# RAB10 (RAB10, member RAS oncogene family) in Chlorocebus sabaeus

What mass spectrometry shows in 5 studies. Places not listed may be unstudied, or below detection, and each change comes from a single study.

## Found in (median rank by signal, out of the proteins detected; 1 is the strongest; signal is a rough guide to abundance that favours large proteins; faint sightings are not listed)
- COS-7 cells	#260 of 7900 (1 study)
- Vero E6 cells (Chlorocebus sabaeus with Severe acute respiratory syndrome coronavirus 2)	#1300 of 4300 (4 studies, 860 to 1800)
- Vero E6 cells	#2100 of 5100 (2 studies, 1600 to 2600)